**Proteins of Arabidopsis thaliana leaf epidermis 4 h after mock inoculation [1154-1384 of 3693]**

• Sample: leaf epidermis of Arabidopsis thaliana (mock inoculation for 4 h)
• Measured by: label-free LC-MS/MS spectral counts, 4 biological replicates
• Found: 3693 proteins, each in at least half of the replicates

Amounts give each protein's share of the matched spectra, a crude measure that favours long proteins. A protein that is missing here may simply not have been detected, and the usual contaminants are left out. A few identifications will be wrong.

| rank | gene | accession | name | abundance (ppm) |
| --- | --- | --- | --- | --- |
| 1154 | PAC1 | O81148 | Proteasome subunit alpha type-4-A | 240 |
| 1155 | F3H | Q9S818 | Naringenin,2-oxoglutarate 3-dioxygenase | 240 |
| 1156 | ASP3 | P46644 | Aspartate aminotransferase 3, chloroplastic | 240 |
| 1157 | At1g63660 | AT1G63660 | GMP synthase (glutamine-hydrolyzing), putative / glutamine amidotransferase, putative | 240 |
| 1158 | ATTI6 | O22869 | Defensin-like protein 197 | 240 |
| 1159 | PDIL5-2 | Q94F09 | Protein disulfide-isomerase 5-2 | 240 |
| 1160 | CSD1 | P24704 | Superoxide dismutase [Cu-Zn] 1 | 240 |
| 1161 | PPCS1 | Q8GXR5 | Phosphopantothenate--cysteine ligase 1 | 240 |
| 1162 | At2g03510 | AT2G03510 | SPFH/Band 7/PHB domain-containing membrane-associated protein family | 240 |
| 1163 | LACS2 | Q9XIA9 | Long chain acyl-CoA synthetase 2 | 240 |
| 1164 | GRF4 | P46077 | 14-3-3-like protein GF14 phi | 240 |
| 1165 | At1g50380 | AT1G50380 | Prolyl oligopeptidase family protein | 240 |
| 1166 | PSBT | Q39195 | Photosystem II 5 kDa protein, chloroplastic | 240 |
| 1167 | CATHB3 | Q94K85 | Cathepsin B-like protease 3 | 240 |
| 1168 | HO1 | O48782 | Heme oxygenase 1, chloroplastic | 240 |
| 1169 | At1g21440 | AT1G21440 | Phosphoenolpyruvate carboxylase family protein | 240 |
| 1170 | At1g28600 | Q94F40 | GDSL esterase/lipase At1g28600 | 240 |
| 1171 | STT3B | Q9FX21 | Dolichyl-diphosphooligosaccharide--protein glycosyltransferase subunit STT3B | 240 |
| 1172 | BCA5 | Q94CE3 | Beta carbonic anhydrase 5, chloroplastic | 240 |
| 1173 | ADNT1 | O04619 | Mitochondrial adenine nucleotide transporter ADNT1 | 240 |
| 1174 | RPS20A | P49200 | Small ribosomal subunit protein uS10z/uS10x | 240 |
| 1175 | KING1 | Q8LBB2 | SNF1-related protein kinase regulatory subunit gamma-1 | 240 |
| 1176 | AKHSDH1 | Q9SA18 | Bifunctional aspartokinase/homoserine dehydrogenase 1, chloroplastic | 240 |
| 1177 | At1g52780 | AT1G52780 | Protein of unknown function (DUF2921) | 240 |
| 1178 | At1g65010 | F4I8B9 | Putative WEB family protein At1g65010, chloroplastic | 240 |
| 1179 | At2g45180 | AT2G45180 | Bifunctional inhibitor/lipid-transfer protein/seed storage 2S albumin superfamily protein | 240 |
| 1180 | ARGAH1 | P46637 | Arginase 1, mitochondrial | 240 |
| 1181 | At1g31730 | Q8L7A9 | AP-4 complex subunit epsilon | 240 |
| 1182 | PAP3 | O82291 | Probable plastid-lipid-associated protein 3, chloroplastic | 240 |
| 1183 | MRF3 | Q8W4Q4 | MA3 DOMAIN-CONTAINING TRANSLATION REGULATORY FACTOR 3 | 240 |
| 1184 | RPL14B | Q9T043 | Large ribosomal subunit protein eL14y | 240 |
| 1185 | At1g62780 | AT1G62780 | unknown protein | 230 |
| 1186 | CYP97C1 | Q6TBX7 | Carotene epsilon-monooxygenase, chloroplastic | 230 |
| 1187 | rpl14 | P56792 | Large ribosomal subunit protein uL14c | 230 |
| 1188 | FKBP16-3 | O22870 | Peptidyl-prolyl cis-trans isomerase FKBP16-3, chloroplastic | 230 |
| 1189 | At1g70820 | AT1G70820 | phosphoglucomutase, putative / glucose phosphomutase, putative | 230 |
| 1190 | At2g25430 | Q8LF20 | Putative clathrin assembly protein At2g25430 | 230 |
| 1191 | At1g07660 | P59259 | Histone H4 | 230 |
| 1192 | OEP80 | Q9C5J8 | Outer envelope protein 80, chloroplastic | 230 |
| 1193 | RPP2A | P51407 | Large ribosomal subunit protein P2z | 230 |
| 1194 | KEA1 | Q9ZTZ7 | K(+) efflux antiporter 1, chloroplastic | 230 |
| 1195 | GRF3 | P42644 | 14-3-3-like protein GF14 psi | 230 |
| 1196 | SEC10a | X5JA13 | Exocyst complex component SEC10a | 230 |
| 1197 | RPN11 | Q9LT08 | 26S proteasome non-ATPase regulatory subunit 14 homolog | 230 |
| 1198 | GAL1 | Q9SEE5 | Galactokinase | 230 |
| 1199 | ACLA-1 | Q9SGY2 | ATP-citrate synthase alpha chain protein 1 | 230 |
| 1200 | OVA2 | Q8RXK8 | Isoleucine--tRNA ligase, chloroplastic/mitochondrial | 230 |
| 1201 | PSRP2 | Q8VYM4 | Small ribosomal subunit protein cS22 | 230 |
| 1202 | TPK1 | B9DGU7 | Thiamine pyrophosphokinase 1 | 230 |
| 1203 | IVD | Q9SWG0 | Isovaleryl-CoA dehydrogenase, mitochondrial | 230 |
| 1204 | PATL4 | Q94C59 | Patellin-4 | 230 |
| 1205 | At1g30630 | Q9SA78 | Coatomer subunit epsilon-1 | 230 |
| 1206 | VDE1 | Q39249 | Violaxanthin de-epoxidase, chloroplastic | 230 |
| 1207 | RPL9 | P25864 | Large ribosomal subunit protein bL9c | 230 |
| 1208 | At5g53140 | Q94AT1 | Probable protein phosphatase 2C 76 | 230 |
| 1209 | BCCP1 | Q42533 | Biotin carboxyl carrier protein of acetyl-CoA carboxylase 1, chloroplastic | 230 |
| 1210 | ABCB25 | Q9LVM1 | ABC transporter B family member 25, mitochondrial | 230 |
| 1211 | QCR7-1 | Q9SUU5 | Cytochrome b-c1 complex subunit 7-1, mitochondrial | 230 |
| 1212 | At3g06035 | Q84MC0 | Uncharacterized GPI-anchored protein At3g06035 | 230 |
| 1213 | IMPA4 | O80480 | Importin subunit alpha-4 | 230 |
| 1214 | At5g09620 | AT5G09620 | Octicosapeptide/Phox/Bem1p family protein | 230 |
| 1215 | NDPK2 | O64903 | Nucleoside diphosphate kinase II, chloroplastic | 230 |
| 1216 | NAGK | Q9SCL7 | Acetylglutamate kinase, chloroplastic | 230 |
| 1217 | psbH | P56780 | Photosystem II reaction center protein H | 230 |
| 1218 | At1g73230 | Q9CAT7 | Nascent polypeptide-associated complex subunit beta | 230 |
| 1219 | PFK5 | Q8VYN6 | ATP-dependent 6-phosphofructokinase 5, chloroplastic | 230 |
| 1220 | At1g04170 | AT1G04170 | eukaryotic translation initiation factor 2 gamma subunit | 230 |
| 1221 | DIT2-1 | Q9FMF7 | Dicarboxylate transporter 2.1, chloroplastic | 230 |
| 1222 | TPS7 | Q9LMI0 | Probable alpha,alpha-trehalose-phosphate synthase [UDP-forming] 7 | 230 |
| 1223 | GATA | Q9LI77 | Glutamyl-tRNA(Gln) amidotransferase subunit A, chloroplastic/mitochondrial | 230 |
| 1224 | HIR3 | Q9SRH6 | Hypersensitive-induced response protein 3 | 230 |
| 1225 | PUX8 | F4JPR7 | Plant UBX domain-containing protein 8 | 230 |
| 1226 | DEGP1 | O22609 | Protease Do-like 1, chloroplastic | 230 |
| 1227 | At2g22230 | AT2G22230 | Thioesterase superfamily protein | 230 |
| 1228 | AARE | Q84LM4 | Acylamino-acid-releasing enzyme | 230 |
| 1229 | CYP19-4 | Q8LDP4 | Peptidyl-prolyl cis-trans isomerase CYP19-4 | 230 |
| 1230 | RPP1A | Q8LCW9 | Large ribosomal subunit protein P1w | 230 |
| 1231 | RGP5 | Q9FFD2 | Probable UDP-arabinopyranose mutase 5 | 230 |
| 1232 | At4g27640 | AT4G27640 | ARM repeat superfamily protein | 230 |
| 1233 | CDI | Q9XIP8 | Protein CDI | 230 |
| 1234 | CYS6 | Q8H0X6 | Cysteine proteinase inhibitor 6 | 230 |
| 1235 | At4g35850 | Q8VYR5 | Pentatricopeptide repeat-containing protein At4g35850, mitochondrial | 230 |
| 1236 | PFP-BETA2 | F4JGR5 | Pyrophosphate--fructose 6-phosphate 1-phosphotransferase subunit beta 2 | 220 |
| 1237 | OVA6 | Q9FYR6 | Proline--tRNA ligase, chloroplastic/mitochondrial | 220 |
| 1238 | PSL4 | Q9FM96 | Glucosidase 2 subunit beta | 220 |
| 1239 | KIN2 | P31169 | Stress-induced protein KIN2 | 220 |
| 1240 | GER2 | Q9LMU0 | Putative GDP-L-fucose synthase 2 | 220 |
| 1241 | ENODL15 | Q9SZ51 | Early nodulin-like protein 15 | 220 |
| 1242 | UMK3 | O04905 | UMP-CMP kinase 3 | 220 |
| 1243 | THIC | O82392 | Phosphomethylpyrimidine synthase, chloroplastic | 220 |
| 1244 | EPSIN2 | Q67YI9 | Clathrin interactor EPSIN 2 | 220 |
| 1245 | PAA1 | O81146 | Proteasome subunit alpha type-6-A | 220 |
| 1246 | At4g36945 | AT4G36945 | PLC-like phosphodiesterases superfamily protein | 220 |
| 1247 | SEC23B | Q8H0S3 | Protein transport protein SEC23 B | 220 |
| 1248 | PAT1 | Q02166 | Anthranilate phosphoribosyltransferase, chloroplastic | 220 |
| 1249 | LACS6 | Q8LPS1 | Long chain acyl-CoA synthetase 6, peroxisomal | 220 |
| 1250 | COR15B | Q9SIN5 | Protein COLD-REGULATED 15B, chloroplastic | 220 |
| 1251 | DAPF | Q9LFG2 | Diaminopimelate epimerase, chloroplastic | 220 |
| 1252 | PMD2 | Q9SHJ6 | Peroxisomal and mitochondrial division factor 2 | 220 |
| 1253 | At1g64710 | Q8VZ49 | Alcohol dehydrogenase-like 4 | 220 |
| 1254 | IAR4 | Q8H1Y0 | Pyruvate dehydrogenase E1 component subunit alpha-2, mitochondrial | 220 |
| 1255 | CBSX3 | Q9LEV3 | CBS domain-containing protein CBSX3, mitochondrial | 220 |
| 1256 | At1g21630 | AT1G21630 | Calcium-binding EF hand family protein | 220 |
| 1257 | TIM9 | Q9XGX9 | Mitochondrial import inner membrane translocase subunit TIM9 | 220 |
| 1258 | AP1M2 | O22715 | AP-1 complex subunit mu-2 | 220 |
| 1259 | TAT | Q9LVY1 | Tyrosine aminotransferase | 220 |
| 1260 | FKBP19 | Q9LYR5 | Peptidyl-prolyl cis-trans isomerase FKBP19, chloroplastic | 220 |
| 1261 | VHA-B2 | Q9SZN1 | V-type proton ATPase subunit B2 | 220 |
| 1262 | HEME1 | Q93ZB6 | Uroporphyrinogen decarboxylase 1, chloroplastic | 220 |
| 1263 | PYR4 | O04904 | Dihydroorotase, mitochondrial | 220 |
| 1264 | KDSA1 | Q9AV97 | 2-dehydro-3-deoxyphosphooctonate aldolase 1 | 220 |
| 1265 | PLC2 | Q39033 | Phosphoinositide phospholipase C 2 | 220 |
| 1266 | SYT5 | Q8L706 | Synaptotagmin-5 | 220 |
| 1267 | RPL27B | Q8LCL3 | Large ribosomal subunit protein eL27y | 220 |
| 1268 | PPD6 | Q9LXX5 | PsbP domain-containing protein 6, chloroplastic | 220 |
| 1269 | PSA3 | Q9M3C6 | Photosystem I assembly factor PSA3, chloroplastic | 220 |
| 1270 | UGT79B2 | Q9T080 | UDP-glycosyltransferase 79B2 | 220 |
| 1271 | ABCC14 | Q9LZJ5 | ABC transporter C family member 14 | 220 |
| 1272 | ISPH | Q94B35 | 4-hydroxy-3-methylbut-2-enyl diphosphate reductase, chloroplastic | 220 |
| 1273 | PIP1-2 | Q06611 | Aquaporin PIP1-2 | 220 |
| 1274 | ELI5 | Q8RY79 | Phenylacetaldehyde synthase | 220 |
| 1275 | SS1 | Q9FNF2 | Starch synthase 1, chloroplastic/amyloplastic | 220 |
| 1276 | SPDSYN2 | O48661 | Spermidine synthase 2 | 220 |
| 1277 | At1g54220 | Q5M729 | Dihydrolipoyllysine-residue acetyltransferase component 3 of pyruvate dehydrogenase complex, mitochondrial | 220 |
| 1278 | At1g02080 | AT1G02080 | transcription regulators | 220 |
| 1279 | At1g60070 | Q9ZUI6 | AP-1 complex subunit gamma-2 | 220 |
| 1280 | VSR3 | O80977 | Vacuolar-sorting receptor 3 | 220 |
| 1281 | VTC4 | Q9M8S8 | Inositol-phosphate phosphatase | 210 |
| 1282 | APY5 | Q6NQA8 | Probable apyrase 5 | 210 |
| 1283 | CYS4 | Q84WT8 | Cysteine proteinase inhibitor 4 | 210 |
| 1284 | APS2 | Q43870 | ATP sulfurylase 2 | 210 |
| 1285 | At1g09640 | O04487 | Probable elongation factor 1-gamma 1 | 210 |
| 1286 | CLASP | Q8RWY6 | CLIP-associated protein | 210 |
| 1287 | HEL | P43082 | Hevein-like preproprotein | 210 |
| 1288 | SKD1 | Q9ZNT0 | Protein SUPPRESSOR OF K(+) TRANSPORT GROWTH DEFECT 1 | 210 |
| 1289 | ATR2 | Q9SUM3 | NADPH--cytochrome P450 reductase 2 | 210 |
| 1290 | EXO70A1 | Q9LZD3 | Exocyst complex component EXO70A1 | 210 |
| 1291 | RPL15A | O23515 | Large ribosomal subunit protein eL15z | 210 |
| 1292 | CPK3 | Q42479 | Calcium-dependent protein kinase 3 | 210 |
| 1293 | AVPL1 | Q56ZN6 | Pyrophosphate-energized membrane proton pump 2 | 210 |
| 1294 | CHI1 | P41088 | Chalcone--flavanone isomerase 1 | 210 |
| 1295 | SECA1 | Q9SYI0 | Protein translocase subunit SECA1, chloroplastic | 210 |
| 1296 | PYL1 | Q8VZS8 | Abscisic acid receptor PYL1 | 210 |
| 1297 | RPL29 | Q9FJP3 | Large ribosomal subunit protein uL29c | 210 |
| 1298 | At2g43945 | AT2G43945 | unknown protein | 210 |
| 1299 | RPN6 | Q9LP45 | 26S proteasome non-ATPase regulatory subunit 11 homolog | 210 |
| 1300 | At5g16730 | Q9LFE4 | WEB family protein At5g16730, chloroplastic | 210 |
| 1301 | NDPK3 | O49203 | Nucleoside diphosphate kinase III, chloroplastic/mitochondrial | 210 |
| 1302 | RPL6 | O23049 | Large ribosomal subunit protein uL6c | 210 |
| 1303 | TUBB4 | P24636 | Tubulin beta-4 chain | 210 |
| 1304 | GRXC4 | Q8LFQ6 | Glutaredoxin-C4 | 210 |
| 1305 | VDAC2 | Q9FJX3 | Mitochondrial outer membrane protein porin 2 | 210 |
| 1306 | At5g16450 | Q9FFE0 | Putative 4-hydroxy-4-methyl-2-oxoglutarate aldolase 2 | 210 |
| 1307 | At3g05730 | Q9M9M3 | Defensin-like protein 205 | 210 |
| 1308 | VHA-F | Q9ZQX4 | V-type proton ATPase subunit F | 210 |
| 1309 | STR9 | O48529 | Rhodanese-like domain-containing protein 9, chloroplastic | 210 |
| 1310 | TIF4A-3 | Q9CAI7 | Eukaryotic initiation factor 4A-3 | 210 |
| 1311 | PDIL2-3 | O48773 | Protein disulfide-isomerase 2-3 | 210 |
| 1312 | CHC2 | Q0WLB5 | Clathrin heavy chain 2 | 210 |
| 1313 | AGAL1 | Q9FT97 | Alpha-galactosidase 1 | 210 |
| 1314 | BGAL3 | Q9SCV9 | Beta-galactosidase 3 | 210 |
| 1315 | RPS15AA | P42798 | Small ribosomal subunit protein uS8z/uS8w | 210 |
| 1316 | At5g23890 | AT5G23890 | LOCATED IN: mitochondrion, chloroplast thylakoid membrane, chloroplast, plastid, chloroplast envelope | 210 |
| 1317 | LAP2 | Q944P7 | Leucine aminopeptidase 2, chloroplastic | 210 |
| 1318 | CLPP5 | Q9S834 | ATP-dependent Clp protease proteolytic subunit 5, chloroplastic | 210 |
| 1319 | GSTZ1 | Q9ZVQ3 | Glutathione S-transferase Z1 | 210 |
| 1320 | BCB | Q07488 | Blue copper protein | 210 |
| 1321 | ILL4 | O04373 | IAA-amino acid hydrolase ILR1-like 4 | 210 |
| 1322 | At1g77710 | Q9CA23 | Ubiquitin-fold modifier 1 | 210 |
| 1323 | CSI1 | F4IIM1 | Protein CELLULOSE SYNTHASE INTERACTIVE 1 | 210 |
| 1324 | RPL12B | Q9LFH5 | Large ribosomal subunit protein uL11y | 210 |
| 1325 | At1g44820 | AT1G44820 | Peptidase M20/M25/M40 family protein | 200 |
| 1326 | STN7 | Q9S713 | Serine/threonine-protein kinase STN7, chloroplastic | 200 |
| 1327 | At3g61870 | AT3G61870 | unknown protein | 200 |
| 1328 | UXS4 | Q8S8T4 | UDP-glucuronic acid decarboxylase 4 | 200 |
| 1329 | RABG3A | Q948K8 | Ras-related protein RABG3a | 200 |
| 1330 | At4g37300 | AT4G37300 | maternal effect embryo arrest 59 | 200 |
| 1331 | RPN8A | O24412 | 26S proteasome non-ATPase regulatory subunit 7 homolog A | 200 |
| 1332 | At3g59020 | F4J738 | Importin beta-like SAD2 homolog | 200 |
| 1333 | TPT | Q9ZSR7 | Triose phosphate/phosphate translocator TPT, chloroplastic | 200 |
| 1334 | UGD3 | Q9LF33 | UDP-glucose 6-dehydrogenase 3 | 200 |
| 1335 | RPL24A | Q42347 | Large ribosomal subunit protein eL24z | 200 |
| 1336 | RPL10 | Q9FY50 | Large ribosomal subunit protein uL10c | 200 |
| 1337 | ABCC8 | Q8LGU1 | ABC transporter C family member 8 | 200 |
| 1338 | At5g61820 | AT5G61820 | FUNCTIONS IN: molecular_function unknown | 200 |
| 1339 | PPD1 | O23403 | PsbP domain-containing protein 1, chloroplastic | 200 |
| 1340 | NCER2 | Q304B9 | Neutral ceramidase 2 | 200 |
| 1341 | CML14 | Q8VZ50 | Probable calcium-binding protein CML14 | 200 |
| 1342 | HIR2 | Q9CAR7 | Hypersensitive-induced response protein 2 | 200 |
| 1343 | GMII | Q9LFR0 | Alpha-mannosidase 2 | 200 |
| 1344 | KEA2 | O65272 | K(+) efflux antiporter 2, chloroplastic | 200 |
| 1345 | At3g15980 | Q8L828 | Coatomer subunit beta'-3 | 200 |
| 1346 | At3g56130 | AT3G56130 | biotin/lipoyl attachment domain-containing protein | 200 |
| 1347 | RPL15 | P25873 | Large ribosomal subunit protein uL15c | 200 |
| 1348 | CAO | O22265 | Signal recognition particle 43 kDa protein, chloroplastic | 200 |
| 1349 | ABC1K8 | Q93Y08 | Protein ACTIVITY OF BC1 COMPLEX KINASE 8, chloroplastic | 200 |
| 1350 | LON1 | P93655 | Lon protease homolog 1, mitochondrial | 200 |
| 1351 | PXG3 | O22788 | Probable peroxygenase 3 | 200 |
| 1352 | At1g71950 | AT1G71950 | Proteinase inhibitor, propeptide | 200 |
| 1353 | SAD2 | F4IRR2 | Importin beta-like SAD2 | 200 |
| 1354 | At5g48220 | AT5G48220 | Aldolase-type TIM barrel family protein | 200 |
| 1355 | At2g21385 | AT2G21385 | unknown protein. | 200 |
| 1356 | SNX2A | Q8L5Z7 | Sorting nexin 2A | 200 |
| 1357 | SCPL35 | Q9LEY1 | Serine carboxypeptidase-like 35 | 200 |
| 1358 | MPK6 | Q39026 | Mitogen-activated protein kinase 6 | 200 |
| 1359 | At3g15090 | AT3G15090 | GroES-like zinc-binding alcohol dehydrogenase family protein | 200 |
| 1360 | At2g05830 | Q9ZUG4 | Methylthioribose-1-phosphate isomerase | 200 |
| 1361 | CYTC-1 | O23138 | Cytochrome c-1 | 200 |
| 1362 | CPK4 | Q38869 | Calcium-dependent protein kinase 4 | 200 |
| 1363 | MRF1 | Q94BR1 | MA3 DOMAIN-CONTAINING TRANSLATION REGULATORY FACTOR 1 | 200 |
| 1364 | LPA3 | Q8H0W0 | Protein LPA3 | 200 |
| 1365 | SNF4 | Q944A6 | Sucrose nonfermenting 4-like protein | 200 |
| 1366 | SCPL25 | Q8L9Y0 | Serine carboxypeptidase-like 25 | 200 |
| 1367 | LPA2 | F4KDA6 | Protein LPA2 | 200 |
| 1368 | RPL26A | P51414 | Large ribosomal subunit protein uL24z | 200 |
| 1369 | ACT11 | P53496 | Actin-11 | 200 |
| 1370 | GATB | Q9FV81 | Glutamyl-tRNA(Gln) amidotransferase subunit B, chloroplastic/mitochondrial | 200 |
| 1371 | ABCG11 | Q8RXN0 | ABC transporter G family member 11 | 200 |
| 1372 | At1g66430 | Q9C524 | Probable fructokinase-6, chloroplastic | 200 |
| 1373 | At1g75280 | P52577 | Isoflavone reductase homolog P3 | 200 |
| 1374 | UBP6 | Q949Y0 | Ubiquitin carboxyl-terminal hydrolase 6 | 200 |
| 1375 | CPK9 | Q38868 | Calcium-dependent protein kinase 9 | 200 |
| 1376 | APX3 | Q42564 | L-ascorbate peroxidase 3 | 200 |
| 1377 | FAP1 | Q9M1X2 | Fatty-acid-binding protein 1 | 200 |
| 1378 | At4g01870 | AT4G01870 | tolB protein-related | 200 |
| 1379 | SAC7 | Q9C5G5 | Phosphoinositide phosphatase SAC7 | 200 |
| 1380 | PRS4 | Q680A5 | Ribose-phosphate pyrophosphokinase 4 | 200 |
| 1381 | SAHH2 | Q9LK36 | Adenosylhomocysteinase 2 | 200 |
| 1382 | GSTT1 | Q9ZRT5 | Glutathione S-transferase T1 | 200 |
| 1383 | SEC23F | Q8VXX0 | Protein transport protein SEC23 F | 200 |
| 1384 | CSD2 | O78310 | Superoxide dismutase [Cu-Zn] 2, chloroplastic | 200 |